# Bos taurus TMEM33, Transmembrane protein 33

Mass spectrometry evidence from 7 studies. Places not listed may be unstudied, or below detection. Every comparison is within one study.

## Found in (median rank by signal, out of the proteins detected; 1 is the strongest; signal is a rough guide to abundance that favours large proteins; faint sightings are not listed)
granulosa cells; rank 590 of 4100 (1 study)
blastocyst; rank 990 of 2300 (1 study)
submandibular gland; rank 1700 of 3100 (1 study)
kidney; rank 2300 of 5200 (1 study)
rumen epithelium; rank 1700 of 3000 (1 study)
anterior pituitary; rank 2100 of 3800 (1 study)
myoblasts; rank 3100 of 4800 (1 study)